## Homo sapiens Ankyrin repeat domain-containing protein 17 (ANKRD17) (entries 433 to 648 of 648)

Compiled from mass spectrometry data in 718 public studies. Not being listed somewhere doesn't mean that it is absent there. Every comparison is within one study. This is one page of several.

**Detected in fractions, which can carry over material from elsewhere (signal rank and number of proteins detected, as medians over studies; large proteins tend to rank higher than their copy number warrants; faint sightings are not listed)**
  fibroblasts, nucleus [no. 1800 of 6600 (1 study)]
  fibroblasts, nucleus (Homo sapiens with Murine respirovirus) [no. 1800 of 6600 (1 study)]
  engineered vascular tissue, ECM-enriched extract (guanidine) [no. 2300 of 7800 (1 study)]

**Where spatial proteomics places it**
  ribosome [Flp-In 293 cells, iNeurons, CFBE41o- cells]

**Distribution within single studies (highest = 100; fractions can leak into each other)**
  SUM149PT cells 100, CAL-51 cells 76, HCC1419 cells 73, BT-20 cells 70, down to MCF7 cells 56
  EOL-1 cells 100, UT-7 cells 96, KG-1a cells 88, SET-2 cells 87, down to RS4;11 cells 27
  SK-MEL-1 cells 100, A375 cells 98, G-361 cells 83, SH-4 cells 79, down to RPMI-7951 cells 42
  BLM cells 100, SK-MEL-147 cells 62, LPS141 cells 62, A431 cells 61, down to MCF7 cells 47
  MIA PaCa-2 cells 100, AsPC-1 cells 42, HPAC cells 39, SW1990 cells 28, down to Panc 10.05 cells 16
  K562 cells 100, U2OS cells 56, RKO cells 34, MCF7 cells 32, down to GAMG cells 7

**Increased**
  primary B cells isolated from human peripheral blood and cultured; EBV infection (2 days) vs uninfected: 2.6× (n=3)
  primary B cells isolated from human peripheral blood and cultured; EBV infection (4 days) vs uninfected: 3.1× (n=3)
  primary B cells isolated from human peripheral blood and cultured; EBV infection (7 days) vs uninfected: 2.6× (n=3)
  primary B cells isolated from human peripheral blood and cultured; EBV infection (14 days) vs uninfected: 2.3× (n=3)
  primary B cells isolated from human peripheral blood and cultured; EBV infection (28 days) vs uninfected: 2.4× (n=3)
  surgically resected breast tissue from patients with triple-negative breast cancer; triple-negative breast tumor vs matched adjacent non-tumor tissue: 1.6× (n=9)
  urea-soluble insoluble fraction of human HEK293 cells transfected with huntingtin exon 1 constructs; Httex1 72Q vs Httex1 16Q: 48× (n=3)
  urea-soluble insoluble fraction of human HEK293 cells transfected with huntingtin exon 1 constructs; Httex1 72Q-GFP vs GFP alone: 15× (n=3)
  human HEK293 cells grown on galactose medium; HA-tagged Orf9b expression vs mock, in TOM70 knockdown cells: quantified only in KD Orf9b (n=4)
  human MCF-7 breast cancer cells; FGF2 (24 h) vs control: 2× (n=3)
  human MCF-7 breast cancer cells; FGF4 (24 h) vs control: 1.6× (n=3)
  human OE33 oesophageal adenocarcinoma cells; radioresistant OE33R vs parental radiosensitive OE33P: 1.8× (n=4)
  human PC3 prostate cancer cells vs human RWPE-1 benign prostate epithelial cells; PC3 prostate cancer cells vs benign RWPE-1 cells, both in MEM: 1.7× (n=3)
  in vitro stimulated primary human T cells; chronic vs acute stimulation at day 6: 2× (n=3)

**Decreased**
  human A549 cells; PR8 wild-type influenza A virus infection vs mock: 1.5× (n=6)
  human A549 cells; PR8 virus with NS1 F103/M106 infection vs mock: 2× (n=6)
  brain organoids derived from human induced pluripotent stem cells; prototypic OROV BeAn infection vs mock: 2× (n=3)
  brain organoids derived from human induced pluripotent stem cells; novel reassortant OROV infection vs mock: 1.7× (n=3)
  human cerebral organoids derived from stem cells; day 25 vs day 0 of differentiation: 1.6× (n=4)
  10-week cortical organoids differentiated from human induced pluripotent stem cells vs human induced pluripotent stem cells (UCLiOO017-A-1 line); cortical organoids (IDMA medium) vs undifferentiated iPSCs: 3.5× (n=3)
  10-week cortical organoids differentiated from human induced pluripotent stem cells vs human induced pluripotent stem cells (UCLiOO017-A-1 line); cortical organoids (BrainPhys medium) vs undifferentiated iPSCs: 9.5× (n=3)
  FACS-sorted erythroid cells from in vitro differentiation of human CD34+ hematopoietic stem and progenitor cells; orthochromatic stage vs polychromatophilic stage: 1.7× (n=4)
  human HEK293 cells; MRPS27 knockout vs wild type: 2.4× (n=4)
  human HEK293 cells; MRPS31 knockout vs wild type: 2.1× (n=4)
  human HEK293T cells; cysteine-free medium vs complete medium (24 h): 1.6× (n=4)
  lysosomes purified from human HEK293T cells; LYSET knockout vs wild type: 7.1× (n=3)
  human induced pluripotent stem cells undergoing hepatogenic differentiation; day 12 of hepatogenic differentiation vs day 0 undifferentiated: 2.4× (n=4)
  human HMC3 microglial cells; narciclasine (24 h) vs DMSO: 2.3× (n=3)
  human HMC3 microglial cells; Torin2 (24 h) vs DMSO: 1.9× (n=3)
  human hTERT RPE-1 retinal pigment epithelial cells; ionizing radiation-induced senescence vs proliferating cells: 1.6× (n=4)
  human Huh7.5 hepatoma cells transduced with lentivirus; Zika virus infection vs mock, in empty-vector control cells: quantified only in control mock (n=4)
  human imBMEP-A immortalized bone marrow erythroid progenitor cells; day 7 vs day 0 of differentiation: 2.2× (n=8)
  induced hepatocytes differentiated from human iPSCs in culture vs human induced pluripotent stem cells; induced hepatocytes vs iPSCs, both control: 1.6× (n=5)
  human hiPSC-derived Ngn2-induced neurons vs human hiPSCs; Ngn2-induced neurons (18 days) vs hiPSCs: 1.6× (n=2)
  H9 human embryonic stem cells differentiating into induced neurons by NGN2 induction; day 2 vs day 0 of neuronal differentiation: 1.4× (n=2)
  H9 human embryonic stem cells differentiating into induced neurons by NGN2 induction; day 4 vs day 0 of neuronal differentiation: 1.4× (n=2)
  H9 human embryonic stem cells differentiating into induced neurons by NGN2 induction; day 6 vs day 0 of neuronal differentiation: 1.5× (n=2)
  H9 human embryonic stem cells differentiating into induced neurons by NGN2 induction; day 8 vs day 0 of neuronal differentiation: 1.6× (n=2); this study has 2 more such comparisons
  human iPSC-derived cells carrying doxycycline-inducible NGN2, cultured feeder-free; day 7 of neuronal induction vs undifferentiated iPSCs: 1.8× (n=3)
  human iPSC-derived cells carrying doxycycline-inducible NGN2, cultured feeder-free; day 14 of neuronal induction vs undifferentiated iPSCs: 2.3× (n=3)
  human iPSC-derived cardiomyocytes; day 60 vs day 5 of maturation, wild type: 13× (n=3)
  human KOLF2.1J iPSCs differentiated into neurons in culture; day 3 of neuronal differentiation vs undifferentiated iPSCs: 1.6× (n=5)
  human KOLF2.1J iPSCs differentiated into neurons in culture; day 7 of neuronal differentiation vs undifferentiated iPSCs: 1.9× (n=5)
  human KOLF2.1J iPSCs differentiated into neurons in culture; day 10 of neuronal differentiation vs undifferentiated iPSCs: 2.1× (n=5)
  human KOLF2.1J iPSCs differentiated into neurons in culture; day 14 of neuronal differentiation vs undifferentiated iPSCs: 2.8× (n=5); this study has 2 more such comparisons
  human NGN3-inducible iPSC-derived neurons (NGN3m line) differentiated in culture; day 3 vs day 0 of doxycycline-induced NGN3 differentiation: 1.9× (n=3)
  human NGN3-inducible iPSC-derived neurons (NGN3m line) differentiated in culture; day 5 vs day 0 of doxycycline-induced NGN3 differentiation: 2× (n=3)
  human Ff-I01 iPSCs differentiated into hepatocyte-like cells in 2D culture; day 7 of differentiation vs day 0 iPSCs: 1.5× (n=3)
  human Ff-I01 iPSCs differentiated into hepatocyte-like cells in 2D culture; day 9 of differentiation vs day 0 iPSCs: 1.5× (n=3)
  human Ff-I01 iPSCs differentiated into hepatocyte-like cells in 2D culture; day 13 of differentiation vs day 0 iPSCs: 1.8× (n=3)
  human Ff-I01 iPSCs differentiated into hepatocyte-like cells in 2D culture; day 17 of differentiation vs day 0 iPSCs: 2.8× (n=2)
  human Ff-I01 iPSCs differentiated into hepatocyte-like cells in 2D culture; day 21 of differentiation vs day 0 iPSCs: 1.9× (n=3)
  human jejunal enteroids derived from adult stem cells; apical-out suspension culture vs Matrigel culture, both in differentiation medium for 6 days: 2.1× (n=4)
  human K562 cells with SNORD127 gene inactivated; PMA vs untreated, in SNORD127-inactivated cells: 1.6× (n=3)
  human K562 cells with SNORD98 gene inactivated; PMA vs untreated, in SNORD98-inactivated cells: 1.5× (n=4)
  human K562 cells with SNORD91A gene inactivated; PMA vs untreated, in SNORD91A-inactivated cells: 2× (n=4)
  human MDA-MB-231 breast cancer cells; actinomycin D (18 h) vs untreated: 1.5× (n=5)
  human MOLM-14 acute myeloid leukemia cells; 100 nM crenolanib vs DMSO control: 1.3× (n=3)
  human MOLM-14 acute myeloid leukemia cells; crenolanib plus HPI-1 combination vs DMSO control: 1.3× (n=3)
  human PaTu-8902 pancreatic cancer cells; 500 nM brequinar (7 days) vs DMSO: 1.4× (n=3)
  human PaTu-8902 pancreatic cancer cells; 5 uM brequinar (7 days) vs DMSO: 1.5× (n=3)
  human PaTu-8988T pancreatic cancer cells; 5 uM brequinar (24 h) vs DMSO: 1.7× (n=3)
  human ReNcell neural stem cells differentiated into neurons; day 3 vs day 0 of neuronal induction, 2D culture: 1.3× (n=2)
  human ReNcell neural stem cells differentiated into neurons; day 8 vs day 0 of neuronal induction, 2D culture: 1.4× (n=2)
  human ReNcell neural stem cells differentiated into neurons; day 18 vs day 0 of neuronal induction, 2D culture: 1.5× (n=2)
  human ReNcell neural stem cells differentiated into neurons; day 8 vs day 0 of neuronal induction, 3D culture: 1.3× (n=2)
  human ReNcell neural stem cells differentiated into neurons; day 18 vs day 0 of neuronal induction, 3D culture: 1.5× (n=2)
  human RKO colorectal cancer cells; miR-195-5p mimic vs negative control mimic: 2.1× (n=3)
  human SH-SY5Y neuroblastoma cells; FT671 vs DMSO, undifferentiated: 1.5× (n=3)
  patient-derived SU-DIPGXIII diffuse midline glioma cells; FB23-2 (8 µM, 24 h) vs DMSO: 2.6× (n=3)
  human SW1222 colorectal cancer cells; hypoxia vs normoxia, both at pH 6.4: 1.8× (n=3)
  human SW620 colorectal cancer cells; oxaliplatin vs untreated, both with OGT knockdown: quantified only in siOGT (n=3)
  XRNAX interphase extracts from KSHV-infected human TREx-BCBL1-RTA cells; lytic reactivation vs latent, both UV-crosslinked: quantified only in latent UV (n=2)

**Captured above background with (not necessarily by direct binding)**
  anti-V5 pull-downs from human COV318 ovarian cancer cells; V5-CT45 pull-down vs V5 alone: quantified only in COV318 V5-CT45 (n=3)
  streptavidin pull-downs of biotinylated proteins from human cells expressing TurboID constructs; TurboID-KCNK3 pull-down vs YFP or empty-vector control: quantified only in TurboID-KCNK3 (n=4)
  streptavidin pull-downs from human cells expressing miniTurbo-OPTN-GFP; biotin labeling vs no biotin, both after bafilomycin A1 pretreatment: 5.2× (n=4)
  BioID proximity-labeling pull-downs from human Flp-In T-REx 293 cells; BirA-ADAR1 p150 vs BirA-GFP, untreated: 3.7× (n=3)
  BioID proximity-labeling pull-downs from human Flp-In T-REx 293 cells; BirA-ADAR1 p150 vs BirA-GFP, both interferon alpha 2a treated: 3.9× (n=3)
  BioID proximity-labeling pull-downs from human Flp-In T-REx 293 cells; BirA-ADAR1 p150 vs BirA-GFP, both poly(I:C) treated: 3.8× (n=3)
  lncRNA RAP-MS pull-downs from human foreskin fibroblasts lytically infected with HCMV Toledo; RNA1.2 sense probe vs antisense probe: quantified only in RNA1.2 sense (n=2)
  lncRNA RAP-MS pull-downs from human foreskin fibroblasts lytically infected with HCMV Toledo; RNA4.9 sense probe vs antisense probe: quantified only in RNA4.9 sense (n=2)
  streptavidin pull-downs of biotinylated proteins from human HAP1 cells; TurboID-PARP7 pull-down vs parental cells without TurboID: 41× (n=3)
  streptavidin pull-downs of biotinylated proteins from human HCT116 cells; BioID2-CLUH vs GFP-BioID2: quantified only in BioID2-CLUH (n=3)
  streptavidin pull-downs from human HCT116 cells expressing TurboID-MCL1 vs streptavidin pull-downs from human HCT116 cells expressing TurboID-GFP; TurboID-MCL1 pull-down vs TurboID-GFP alone: quantified only in MCL1 bait (n=3)
  anti-GFP pull-downs from human HEK293 cells expressing ZCCHC4-GFP vs anti-GFP pull-downs from human HEK293 cells expressing GFP; ZCCHC4-GFP pull-down vs GFP alone: quantified only in ZCCHC4-GFP (n=6)
  proximity-labelled proteins in human Flp-In T-REx 293 UPF3B knockout cells; TurboID-UPF3B wild type vs TurboID control: quantified only in UPF3B wild type (n=3)
  streptavidin pull-downs of biotinylated proteins from human HEK293 Flp-In T-REx cells expressing FLAG-TurboID constructs; RNPS1 C-terminal deletion-TurboID vs NLS-TurboID control: quantified only in RNPS1 DelC (n=4)
  streptavidin pull-downs of biotinylated proteins from human HEK293 cells expressing split-TurboID constructs; RAB5C-SAMM50 split-TurboID vs SAMM50 C-terminal half alone, steady state: quantified only in RAB5C-SAMM50 split (n=3)
  streptavidin pull-downs from human HEK293T cells transiently expressing BirA* fusion proteins; BirA*-CoREST1 pull-down vs BirA*-NLS: 2.1× (n=3)
  streptavidin pull-downs from human HEK293T cells expressing TurboID, treated with biotin; TurboID-FOXQ1 pull-down vs TurboID alone: 6.9× (n=4)
  BioID streptavidin pull-downs from human HEK293T cells; TRMT112-BirA* pull-down vs BirA* alone: 3.4× (n=5)
  BioID streptavidin pull-downs from human HEK293T cells; TRMT112-BirA* pull-down vs eGFP-BirA*: 2.5× (n=5)
  streptavidin pull-downs of biotinylated proteins from human HEK293T cells expressing miniTurbo fusions; ZNF746 miniTurbo pull-down (DMSO) vs NLS-miniTurbo control: 7.1× (n=3)
  Af1521 macrodomain pull-downs from human HEK293T cells expressing YFP-PARP14 vs empty control-bead pull-downs from human HEK293T cells expressing YFP-PARP14; Af1521 beads vs empty beads, with macrodomain 1 mutant PARP14 expressed: 2.3× (n=5, technical repeats)
  BioID2 streptavidin pull-downs from human HEK293T cells; BioID2-LRRK2 pull-down vs BioID2 tag alone: 7.3× (n=9)
  streptavidin pull-downs of biotin-labelled proteins from MALT1-knockout Jurkat cells reconstituted with UltraID constructs; UltraID-MALT1 wild type vs UltraID-P2A-MALT1 control: 10× (n=3)
  streptavidin pull-downs of biotinylated proteins from human MRC-5/hTERT lung fibroblasts expressing TurboID fusions; IFNAR2-TurboID vs Lyn11-GFP-TurboID, no IFN-α2: quantified only in IFNAR2 0 min (n=3)
  streptavidin pull-downs of biotinylated proteins from human MRC-5/hTERT lung fibroblasts expressing TurboID fusions; IFNAR2-TurboID vs Lyn11-GFP-TurboID, both with IFN-α2 for 20 min: quantified only in IFNAR2 20 min (n=3)
  streptavidin pull-downs of biotinylated proteins from human MRC-5/hTERT lung fibroblasts expressing TurboID fusions; IFNAR2-TurboID vs Lyn11-GFP-TurboID, both with IFN-α2 for 60 min: quantified only in IFNAR2 60 min (n=3)
  anti-IgG, anti-CXXC1 and anti-SETD1 immunoprecipitations from human multiple myeloma cells; CXXC1 pull-down vs IgG control: quantified only in CXXC1 IP (n=4)
  RNA pull-downs from differentiated primary human skeletal muscle myotubes; TMEM9B-AS1 RNA pull-down vs negative control RNA pull-down: quantified only in TMEM9B-AS1 RNA (n=3)
  anti-V5 pull-downs from human OVCAR5 ovarian cancer cells; V5-CT45 pull-down vs V5 alone: quantified only in OVCAR5 V5-CT45 (n=3)
  streptavidin pull-downs from human SH-SY5Y cells stably expressing myc-APEX2-CCNF; APEX2-CCNF biotinylation with biotin-phenol vs without biotin-phenol: 12× (n=3)
  streptavidin pull-downs of biotinylated proteins from human U87-MG cells expressing doxycycline-induced MX2 constructs with TurboID; MX2-TurboID fusion vs TurboID released from MX2 (T2A control), no interferon: 3.3× (n=4)
  streptavidin pull-downs of biotinylated proteins from human U87-MG cells expressing doxycycline-induced MX2 constructs with TurboID; MX2-TurboID fusion vs TurboID released from MX2 (T2A control), both infected with HSV-1: 3.1× (n=4)

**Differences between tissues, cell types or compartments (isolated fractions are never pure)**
  Homo sapiens; fibroblasts vs iPSCs: 1.6× lower (n=3)
  Homo sapiens HEK293F cells; nuclear fraction vs cytoplasmic fraction: 2.3× lower (n=4)
  human HEK293T cells expressing cleavable epitope-tagged REEP5; microsomes vs cell lysate: 1.4× lower (n=3)
  Homo sapiens; hepatic stellate cells vs hepatocytes: 4.3× higher (n=3)
  Homo sapiens; HLE cells vs PH5CH hepatocytes: 1.5× lower (n=3)
  Homo sapiens; Huh-7 Lunet hepatoma cells vs HEK293 cells: 2× lower (n=4)
  Homo sapiens; liver sinusoidal endothelial cells vs hepatocytes: 4.7× higher (n=3)
  human neural stem cells; nucleus vs cytosol: 1.8× lower (n=4)

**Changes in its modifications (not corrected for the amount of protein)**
  K1670 acetylation (O75179): human HAP1 cells; MS-275 (3 µM, 24 h) vs untreated: 3.1× higher (n=3)
  S1457 phosphorylation (O75179): human PANC-1 pancreatic carcinoma cells; vvDD-IL2 vaccinia virus infection vs mock: 1.6× lower (n=4)
  S156 phosphorylation (O75179): human HaCaT cells; 10% serum (10 min) vs untreated: 18× higher (n=4)
  S156 phosphorylation (O75179): human retinal pigment epithelial cells; USP7 inhibitor (2 h) vs untreated: 5× lower (n=3)
  S156 phosphorylation (O75179): human retinal pigment epithelial cells; USP7 inhibitor (4 h) vs untreated: 4.6× lower (n=2)
  S156 phosphorylation (O75179): human retinal pigment epithelial cells; okadaic acid vs untreated: 2.8× lower (n=3)
  S156 phosphorylation (O75179): human RPE1 epithelial cells; DYRK1B-SFB overexpression (doxycycline, 36 h) vs DYRK1B control line: 1.3× higher (n=2)
  S1566 phosphorylation (O75179): human PANC-1 pancreatic carcinoma cells; vvDD-IL2 vaccinia virus infection vs mock: 1.6× lower (n=4)
  S1567 phosphorylation (O75179): human RPE-1 retinal pigment epithelial cells; DYRK1A(WT)-SFB overexpression vs parental: 1.4× lower (n=4)
  S1607 phosphorylation (O75179): human BL-2 Burkitt lymphoma cells; 30 min anti-IgM stimulation vs unstimulated, both with DMSO solvent: 2.1× higher (n=2)
  S1609 phosphorylation (O75179): human RPE1 epithelial cells; DYRK1B-SFB overexpression (doxycycline, 36 h) vs DYRK1B control line: 1.8× lower (n=2)
  S1621 phosphorylation (O75179): human BL-2 Burkitt lymphoma cells; 30 min anti-IgM stimulation vs unstimulated, both with DMSO solvent: 4.9× higher (n=2)
  S1623 phosphorylation (O75179): human RPE-1 retinal pigment epithelial cells; DYRK1A(WT)-SFB overexpression vs parental: 1.8× higher (n=4)
  S1631 phosphorylation (O75179): human BL-2 Burkitt lymphoma cells; 30 min anti-IgM stimulation vs unstimulated, both with DMSO solvent: 2.2× lower (n=2)
  S1696 phosphorylation (O75179): human 59M ovarian cancer cells; CT45 siRNA vs control siRNA, untreated: 1.6× higher (n=4)
  S1696 phosphorylation (O75179): human BL-2 Burkitt lymphoma cells; 30 min anti-IgM stimulation vs unstimulated, both with DMSO solvent: 1.3× lower (n=2)
  S1696 phosphorylation (O75179): human BT-474 cells; 10% serum (10 min) vs untreated: 2× higher (n=4)
  S1696 phosphorylation (O75179): human NCI-H358 lung cancer cells; MRTX1257 (24 h) vs DMSO: 1.4× lower (n=4)
  S1696 phosphorylation (O75179): human OVCAR5 ovarian cancer cells; cisplatin for 24 h vs untreated, V5-CT45 cells: 2.9× higher (n=4)
  S1696 phosphorylation (O75179): human RPE1 epithelial cells; DYRK1B-SFB overexpression (doxycycline, 36 h) vs DYRK1B control line: 2.6× lower (n=2)
  S1700 phosphorylation (O75179): human pancreatic ductal adenocarcinoma cells; copanlisib plus subasumstat (24 h) vs vehicle control (24 h): 1.6× lower (n=3)
  S1700 phosphorylation (O75179): human pluripotent stem cells differentiating into cerebral organoids; 8 days vs 0 min of differentiation: 1.4× lower (n=4)
  S1709 phosphorylation (O75179): human NCI-H358 lung cancer cells; MRTX1257 (24 h) vs DMSO: 1.4× lower (n=4)
  S1709 phosphorylation (O75179): human HCT116 cells; Salmonella infection (30 min) vs uninfected: 1.8× lower (n=3)
  S1709 phosphorylation (O75179): human MIA PaCa-2 pancreatic cancer cells; MRTX1257 (24 h) vs DMSO: 1.9× lower (n=4)
  S1709 phosphorylation (O75179): human OVCAR5 ovarian cancer cells; cisplatin for 24 h vs untreated, V5 control cells: 2.2× lower (n=4)
  S1709 phosphorylation (O75179): human OVCAR5 ovarian cancer cells; cisplatin for 24 h vs untreated, V5-CT45 cells: 2.7× lower (n=4)
  S1709 phosphorylation (O75179): human pancreatic ductal adenocarcinoma cells; copanlisib plus subasumstat (24 h) vs vehicle control (24 h): 2.5× lower (n=3)
  S1709 phosphorylation (O75179): human retinal pigment epithelial cells; okadaic acid vs untreated: 1.3× lower (n=3)
  S1709 phosphorylation (O75179): human RPE-1 retinal pigment epithelial cells; DYRK1A(WT)-SFB overexpression vs parental: 1.7× lower (n=4)
  S1709 phosphorylation (O75179): human RPE-1 retinal pigment epithelial cells; kinase-dead DYRK1A(K188R)-SFB vs wild-type DYRK1A-SFB overexpression: 1.8× higher (n=4)
  S1709 phosphorylation (O75179): human SW837 colorectal cancer cells; MRTX1257 (24 h) vs DMSO: 2× lower (n=4)
  S1813 phosphorylation (O75179): human PANC-1 pancreatic carcinoma cells; vvDD-IL2 vaccinia virus infection vs mock: 2.9× higher (n=4)
  S1940 phosphorylation (O75179): human BL-2 Burkitt lymphoma cells; 30 min anti-IgM stimulation vs unstimulated, both with DMSO solvent: 1.8× lower (n=2)
  S1940 phosphorylation (O75179): human HCT116 cells; Salmonella infection (30 min) vs uninfected: 3.5× lower (n=3)
  S1940 phosphorylation (O75179): human HCT116 cells; Salmonella infection (2 h) vs uninfected: 2.6× lower (n=3)
  S1940 phosphorylation (O75179): human PANC-1 pancreatic carcinoma cells; vvDD-IL2 vaccinia virus infection vs mock: 1.8× lower (n=4)
  S1940 phosphorylation (O75179): human retinal pigment epithelial cells; USP7 inhibitor (2 h) vs untreated: 1.5× higher (n=3)
  S1940 phosphorylation (O75179): human retinal pigment epithelial cells; USP7 inhibitor (4 h) vs untreated: 1.7× higher (n=2)
  S1940 phosphorylation (O75179): human retinal pigment epithelial cells; okadaic acid vs untreated: 1.6× higher (n=3)
  S1940 phosphorylation (O75179): human pluripotent stem cells differentiating into cerebral organoids; 4 days vs 0 min of differentiation: 2.4× lower (n=4)
  S1940 phosphorylation (O75179): human pluripotent stem cells differentiating into cerebral organoids; 8 days vs 0 min of differentiation: 2.3× lower (n=4)
  S1940 phosphorylation (O75179): human SW-480 colorectal adenocarcinoma cells; LB-100 (4 µM, 12 h) vs untreated: 3.1× higher (n=4)
  S2041 phosphorylation (O75179): human RPE1 epithelial cells; DYRK1B-SFB overexpression (doxycycline, 36 h) vs DYRK1B control line: 1.5× lower (n=2)
  S2042 phosphorylation (O75179): human ACHN kidney cancer cells with scrambled shRNA; 24 h after ionizing irradiation vs not irradiated, scrambled shRNA: 3.9× higher (n=4)
  S2042 phosphorylation (O75179): human DLD-1 cells; 10% serum (10 min) vs untreated: 35× lower (n=4)
  S2042 phosphorylation (O75179): human MIA PaCa-2 cells; 10% serum (10 min) vs untreated: 470× lower (n=4)
  S2044 phosphorylation (O75179): human SH-SY5Y neuroblastoma cells, serum-starved for 4 h; insulin (10 nM, 15 min) vs unstimulated: 1.9× lower (n=5)
  S2044 phosphorylation (O75179): human SH-SY5Y neuroblastoma cells, serum-starved for 4 h; 1Ins analog (10 nM, 15 min) vs unstimulated: 1.7× lower (n=6)
  S2044 and/or S2045 phosphorylation (O75179): human retinal pigment epithelial cells; okadaic acid vs untreated: 1.3× lower (n=3)
  S2045 phosphorylation (O75179): human 59M ovarian cancer cells; CT45 siRNA vs control siRNA, untreated: 2.1× higher (n=4)
  S2045 phosphorylation (O75179): human cardiac myocytes (HCM) in culture; 10% serum (10 min) vs untreated: 1.7× higher (n=4)
  S2045 phosphorylation (O75179): FACS-sorted erythroid cells from in vitro differentiation of human CD34+ hematopoietic stem and progenitor cells; orthochromatic stage vs polychromatophilic stage: 4.9× lower (n=4)
  S2045 phosphorylation (O75179): human MIA PaCa-2 cells; 10% serum (10 min) vs untreated: 1.6× lower (n=4)
  S2045 phosphorylation (O75179): human RPE-1 retinal pigment epithelial cells; kinase-dead DYRK1A(K188R)-SFB vs wild-type DYRK1A-SFB overexpression: 1.3× higher (n=4)
  S2047 phosphorylation (O75179): FACS-sorted erythroid cells from in vitro differentiation of human CD34+ hematopoietic stem and progenitor cells; orthochromatic stage vs polychromatophilic stage: 4.4× lower (n=4)
  S2047 phosphorylation (O75179): human NCI-H358 lung cancer cells; MRTX1257 (24 h) vs DMSO: 1.4× higher (n=4)
  S2047 phosphorylation (O75179): human Jurkat T cells; activation for 6 h vs unstimulated: 1.5× higher (n=3)
  S2047 phosphorylation (O75179): human OVCAR5 ovarian cancer cells; cisplatin for 24 h vs untreated, V5 control cells: 2.4× higher (n=4)
  S2056 phosphorylation (O75179): human cardiac myocytes (HCM) in culture; 10% serum (10 min) vs untreated: 2× lower (n=4)
  S2059 phosphorylation (O75179): human OVCAR5 ovarian cancer cells; cisplatin for 24 h vs untreated, V5-CT45 cells: 2.5× higher (n=4)
  S2059 phosphorylation (O75179): human pancreatic islets from an organ donor; GLP-1 (100 nM) vs buffer with 10 mM glucose: 2.4× higher (n=4)
  S2059 phosphorylation (O75179): human RPE-1 retinal pigment epithelial cells; kinase-dead DYRK1A(K188R)-SFB vs wild-type DYRK1A-SFB overexpression: 2.4× lower (n=4)
  S2059 phosphorylation (O75179): differentiated human SGBS adipocytes at day 12 vs human SGBS preadipocytes; differentiated adipocytes (solvent) vs preadipocytes: 2× lower (n=4)
  S2059 phosphorylation (O75179): human U251 glioblastoma cells; 10 µM L41 (72 h) vs untreated: 2.9× lower (n=4)
  S2059 phosphorylation (O75179): human U251 glioblastoma cells; 10 µM ALGERNON (72 h) vs untreated: 1.7× lower (n=4)
  S2067 phosphorylation (O75179): human 5637 bladder cancer cells; hypoxia and glucose deprivation vs normoxia and glucose-replete: 1.8× lower (n=3)
  S2067 phosphorylation (O75179): human NCI-H358 lung cancer cells; MRTX1257 (24 h) vs DMSO: 1.5× lower (n=4)
  S2067 phosphorylation (O75179): human MIA PaCa-2 pancreatic cancer cells; MRTX1257 (24 h) vs DMSO: 1.6× lower (n=4)
  S2067 phosphorylation (O75179): human pancreatic ductal adenocarcinoma cells; copanlisib plus subasumstat (24 h) vs vehicle control (24 h): 1.6× lower (n=3)
  S2067 phosphorylation (O75179): human RPE1 epithelial cells; DYRK1B-SFB overexpression (doxycycline, 36 h) vs DYRK1B control line: 1.5× lower (n=2)
  S2067 phosphorylation (O75179): human RPE-1 retinal pigment epithelial cells; DYRK1A(WT)-SFB overexpression vs parental: 2.4× lower (n=4)
  S2067 phosphorylation (O75179): human RPE-1 retinal pigment epithelial cells; kinase-dead DYRK1A(K188R)-SFB vs wild-type DYRK1A-SFB overexpression: 3.3× higher (n=4)
  S2067 phosphorylation (O75179): human pluripotent stem cells differentiating into cerebral organoids; 4 days vs 0 min of differentiation: 2× lower (n=4)
  S2067 phosphorylation (O75179): human pluripotent stem cells differentiating into cerebral organoids; 8 days vs 0 min of differentiation: 2× lower (n=4)
  S2067 phosphorylation (O75179): human SW837 colorectal cancer cells; MRTX1257 (24 h) vs DMSO: 1.3× lower (n=4)
  S226 phosphorylation (O75179): human retinal pigment epithelial cells; okadaic acid vs untreated: 2.9× higher (n=3)
  S2373 phosphorylation (O75179): human cardiac myocytes (HCM) in culture; 10% serum (10 min) vs untreated: 3× lower (n=4)
  S2373 phosphorylation (O75179): human DLD-1 cells; 10% serum (10 min) vs untreated: 2.1× lower (n=4)
  S2401 phosphorylation (O75179): human A549 cells; HBSS starvation (1 h) vs fed DMEM: 1.7× lower (n=6)
  S2401 phosphorylation (O75179): human A549-ACE2 cells; SARS-CoV-2 infection (24 h) vs mock: 1.7× lower (n=3)
  S2401 phosphorylation (O75179): human BL-2 Burkitt lymphoma cells; 30 min anti-IgM stimulation vs unstimulated, both with DMSO solvent: 1.3× higher (n=2)
  S2401 phosphorylation (O75179): human HaCaT cells; 10% serum (10 min) vs untreated: 1.8× lower (n=4)
  S2401 phosphorylation (O75179): human ML-1 cells; 10% serum (10 min) vs untreated: 1.6× lower (n=4)
  S2401 phosphorylation (O75179): human retinal pigment epithelial cells; USP7 inhibitor (4 h) vs untreated: 1.7× higher (n=2)
  S2401 phosphorylation (O75179): human RPE-1 retinal pigment epithelial cells; DYRK1A(WT)-SFB overexpression vs parental: 1.9× higher (n=4)
  S2401 phosphorylation (O75179): human RPE-1 retinal pigment epithelial cells; kinase-dead DYRK1A(K188R)-SFB vs wild-type DYRK1A-SFB overexpression: 2.2× lower (n=4)
  T12 phosphorylation (O75179): human skin-derived mast cells cultured from skin; SCF (30 min) vs untreated: quantified only in SCF 30 min (n=3)
  T12 phosphorylation (O75179): human skin-derived mast cells cultured from foreskin tissue; SCF (30 min) vs untreated: quantified only in SCF 30 min (n=3)
  T5 phosphorylation (O75179): human SU-DHL-4 cells; additional 10% serum (10 min) vs untreated: 220× lower (n=4)
  T732 phosphorylation (O75179): human HaCaT cells; 10% serum (10 min) vs untreated: 53× lower (n=4)
  T735 phosphorylation (O75179): human DLD-1 cells; 10% serum (10 min) vs untreated: 26× lower (n=4)
  Y798 phosphorylation (O75179): human cardiac myocytes (HCM) in culture; 10% serum (10 min) vs untreated: 2.9× lower (n=4)